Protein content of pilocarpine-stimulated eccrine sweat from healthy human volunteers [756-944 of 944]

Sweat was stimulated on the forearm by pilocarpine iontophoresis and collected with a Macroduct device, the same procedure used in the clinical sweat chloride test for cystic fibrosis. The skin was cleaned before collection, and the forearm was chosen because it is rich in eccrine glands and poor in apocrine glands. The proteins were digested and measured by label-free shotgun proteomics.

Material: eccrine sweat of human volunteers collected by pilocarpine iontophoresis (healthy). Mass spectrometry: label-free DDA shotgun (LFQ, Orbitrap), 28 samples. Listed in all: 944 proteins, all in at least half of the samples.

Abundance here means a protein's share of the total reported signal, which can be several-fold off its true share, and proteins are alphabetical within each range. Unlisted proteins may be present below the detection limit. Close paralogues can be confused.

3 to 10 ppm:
Alanine--tRNA ligase, cytoplasmic (AARS1); Alpha-centractin (ACTR1A); Actin-related protein 2 (ACTR2); Adenosine kinase (ADK); ADP-ribosylhydrolase ARH3 (ADPRS); Adenylosuccinate synthetase isozyme 2 (ADSS2); Diamine oxidase [copper-containing] (AOC1); Apolipoprotein A-I (APOA1); V-type proton ATPase subunit E 1 (ATP6V1E1); Galactosylgalactosylxylosylprotein 3-beta-glucuronosyltransferase 3 (B3GAT3); BAR/IMD domain-containing adapter protein 2 (BAIAP2); BolA-like protein 2 (BOLA2); Complement component 1 Q subcomponent-binding protein, mitochondrial (C1QBP); Complement C1r subcomponent (C1R); Cullin-associated NEDD8-dissociated protein 1 (CAND1); CD2-associated protein (CD2AP); Cell adhesion molecule CEACAM6 (CEACAM6); Chondroadherin (CHAD); Calcineurin B homologous protein 1 (CHP1); Bis(monoacylglycero)phosphate synthase CLN5 (CLN5); Lambda-crystallin homolog (CRYL1); Cysteine and glycine-rich protein 1 (CSRP1); Cathepsin S (CTSS); Src substrate cortactin (CTTN).
Deoxyribonuclease-1 (DNASE1); Aspartyl aminopeptidase (DNPEP); Desmoglein-2 (DSG2); Elongation factor 1-beta (EEF1B2); Epidermal growth factor receptor (EGFR); Eukaryotic translation initiation factor 4H (EIF4H); Ephrin type-B receptor 4 (EPHB4); Epidermal growth factor receptor kinase substrate 8-like protein 2 (EPS8L2); Endoplasmic reticulum aminopeptidase 1 (ERAP1); Protein FAM3C (FAM3C); Peptidyl-prolyl cis-trans isomerase FKBP4 (FKBP4); Folate receptor alpha (FOLR1); Polypeptide N-acetylgalactosaminyltransferase 10 (GALNT10); Polypeptide N-acetylgalactosaminyltransferase 12 (GALNT12); Trifunctional purine biosynthetic protein adenosine-3 (GART); Vitamin D-binding protein (GC); Mannose-1-phosphate guanylyltransferase regulatory subunit alpha (GMPPA); GMP reductase 2 (GMPR2); Glutathione peroxidase 1 (GPX1); Glutathione S-transferase A3 (GSTA3/GSTA2/GSTA1/…); Glutathione S-transferase theta-1 (GSTT1); Maleylacetoacetate isomerase (GSTZ1); Hemoglobin subunit alpha (HBA1); Probable E3 ubiquitin-protein ligase HERC1 (HERC1).
Haptoglobin (HP); Interleukin-36 receptor antagonist protein (IL36RN); Kallikrein-6 (KLK6); Glutathione S-transferase LANCL1 (LANCL1); Methionine adenosyltransferase 2 subunit beta (MAT2B); 3-mercaptopyruvate sulfurtransferase (MPST); Mesothelin (MSLN); MYG1 exonuclease (MYG1); Nicotinate phosphoribosyltransferase (NAPRT); Neurocalcin-delta (NCALD); Na(+)/H(+) exchange regulatory cofactor NHE-RF1 (NHERF1); Protein Niban 2 (NIBAN2); Protein NipSnap homolog 3A (NIPSNAP3A); Deaminated glutathione amidase (NIT1); Nuclear migration protein nudC (NUDC); Platelet-activating factor acetylhydrolase IB subunit alpha2 (PAFAH1B2); Protein disulfide-isomerase A6 (PDIA6); ATP-dependent 6-phosphofructokinase, platelet type (PFKP); Phytanoyl-CoA dioxygenase domain-containing protein 1 (PHYHD1); Phosphomannomutase 2 (PMM2); Protein POF1B (POF1B); Protein phosphatase 1 regulatory subunit 7 (PPP1R7); Prolyl endopeptidase (PREP); 26S proteasome regulatory subunit 7 (PSMC2).
26S proteasome non-ATPase regulatory subunit 11 (PSMD11); 26S proteasome non-ATPase regulatory subunit 3 (PSMD3); 26S proteasome non-ATPase regulatory subunit 8 (PSMD8); Polypyrimidine tract-binding protein 1 (PTBP1); N-acetyltaurine hydrolase (PTER); Receptor-type tyrosine-protein phosphatase S (PTPRS); Ras-related protein Rab-14 (RAB14); Ras-related protein Rab-3D (RAB3D); GTP-binding nuclear protein Ran (RAN); Ras-related protein Rap-1A (RAP1A); Serine hydrolase RBBP9 (RBBP9); Large ribosomal subunit protein uL1 (RPL10A); Large ribosomal subunit protein eL15 (RPL15); Large ribosomal subunit protein uL4 (RPL4); Large ribosomal subunit protein eL8 (RPL7A); Small ribosomal subunit protein uS8 (RPS15A); Small ribosomal subunit protein eS25 (RPS25); Small ribosomal subunit protein eS28 (RPS28); Small ribosomal subunit protein eS1 (RPS3A); Alpha-1-antichymotrypsin (SERPINA3); Amino acid transporter heavy chain SLC3A2 (SLC3A2); Superoxide dismutase [Mn], mitochondrial (SOD2); Double-stranded RNA-binding protein Staufen homolog 1 (STAU1); Steryl-sulfatase (STS).
Triokinase/FMN cyclase (TKFC); Transmembrane 9 superfamily member 3 (TM9SF3); Transmembrane protein 43 (TMEM43); Mechanosensitive cation channel TMEM63A (TMEM63A); Transmembrane protease serine 11E (TMPRSS11E); Tumor protein D54 (TPD52L2); Tumor susceptibility gene 101 protein (TSG101); Translin-associated protein X (TSNAX); Ubiquitin-conjugating enzyme E2 K (UBE2K); Ubiquitin carboxyl-terminal hydrolase 5 (USP5); Vacuolar protein sorting-associated protein 35 (VPS35); Vacuolar protein sorting-associated protein VTA1 homolog (VTA1); V-set domain-containing T-cell activation inhibitor 1 (VTCN1); Tryptophan--tRNA ligase, cytoplasmic (WARS1); WD repeat domain phosphoinositide-interacting protein 3 (WDR45B); WD repeat-containing protein 54 (WDR54); Xaa-Pro aminopeptidase 1 (XPNPEP1).

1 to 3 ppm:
Acetyl-CoA acetyltransferase, cytosolic (ACAT2); Cytosolic 10-formyltetrahydrofolate dehydrogenase (ALDH1L1); V-type proton ATPase subunit H (ATP6V1H); Complement C3 (C3); CD109 antigen (CD109); Bile salt-activated lipase (CEL); Chloride intracellular channel protein 3 (CLIC3); Drebrin-like protein (DBNL); Dynactin subunit 2 (DCTN2); Dolichyl-diphosphooligosaccharide--protein glycosyltransferase 48 kDa subunit (DDOST); Enolase-phosphatase E1 (ENOPH1); F-box only protein 2 (FBXO2); IgGFc-binding protein (FCGBP); Galactokinase (GALK1); N-acetyllactosaminide beta-1,6-N-acetylglucosaminyl-transferase (GCNT2); Glycine cleavage system H protein, mitochondrial (GCSH); Glutathione hydrolase 6 (GGT6); Glycine N-acyltransferase-like protein 2 (GLYATL2); Glucosamine 6-phosphate N-acetyltransferase (GNPNAT1); GDH/6PGL endoplasmic bifunctional protein (H6PD); Haloacid dehalogenase-like hydrolase domain-containing protein 2 (HDHD2).
HLA class I histocompatibility antigen, C alpha chain (HLA-C); Heterogeneous nuclear ribonucleoproteins A2/B1 (HNRNPA2B1); Heat shock 70 kDa protein 13 (HSPA13); Integrin beta-4 (ITGB4); Dyslexia-associated protein KIAA0319-like protein (KIAA0319L); Keratin, type II cuticular Hb5 (KRT85); LIM and SH3 domain protein 1 (LASP1); Mucin-5B (MUC5B); Putative uncharacterized protein MYH16 (MYH16); Unconventional myosin-Ic (MYO1C); Nicotinamide phosphoribosyltransferase (NAMPT); Asparagine--tRNA ligase, cytoplasmic (NARS1); Nectin-2 (NECTIN2); NHL repeat-containing protein 2 (NHLRC2); NIF3-like protein 1 (NIF3L1); BOS complex subunit NOMO3 (NOMO3/NOMO1/NOMO2); Protein-arginine deiminase type-1 (PADI1/PADI3); Platelet-activating factor acetylhydrolase IB subunit alpha1 (PAFAH1B3); Platelet-derived growth factor C (PDGFC); Phosphoinositide-3-kinase-interacting protein 1 (PIK3IP1); Procollagen-lysine,2-oxoglutarate 5-dioxygenase 1 (PLOD1).
Multifunctional procollagen lysine hydroxylase and glycosyltransferase LH3 (PLOD3); Phospholipid transfer protein (PLTP); Serine/threonine-protein phosphatase PP1-beta catalytic subunit (PPP1CB/PPP1CC/PPP1CA); Basic salivary proline-rich protein 4 (PRB4); Prostasin (PRSS8); 26S proteasome regulatory subunit 4 (PSMC1); 26S proteasome regulatory subunit 6A (PSMC3); Receptor-type tyrosine-protein phosphatase F (PTPRF); Ras-related protein Rab-27B (RAB27B); Ras-related protein Rab-7a (RAB7A); Ran-specific GTPase-activating protein (RANBP1); Ribulose-phosphate 3-epimerase (RPE/RPEL1); Large ribosomal subunit protein uL14 (RPL23); Large ribosomal subunit protein eL24 (RPL24); Large ribosomal subunit protein eL27 (RPL27); Large ribosomal subunit protein eL36 (RPL36); Small ribosomal subunit protein uS15 (RPS13); Protein S100-A14 (S100A14); Epithelial sodium channel subunit gamma (SCNN1G); Serpin B9 (SERPINB9); Submaxillary gland androgen-regulated protein 3B (SMR3B).
Testican-1 (SPOCK1); Type 2 lactosamine alpha-2,3-sialyltransferase (ST3GAL6); TOM1-like protein 1 (TOM1L1); Tubulin--tyrosine ligase-like protein 12 (TTLL12); Thioredoxin domain-containing protein 16 (TXNDC16); Vacuolar protein sorting-associated protein 37B (VPS37B); Xylosyltransferase 2 (XYLT2).

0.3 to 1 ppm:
Oxaloacetate tautomerase FAHD2A, mitochondrial (FAHD2A/FAHD2B); PDZ and LIM domain protein 3 (PDLIM3); Serine protease 27 (PRSS27); Geranylgeranyl transferase type-2 subunit alpha (RABGGTA); Vimentin (VIM); Methylosome protein WDR77 (WDR77).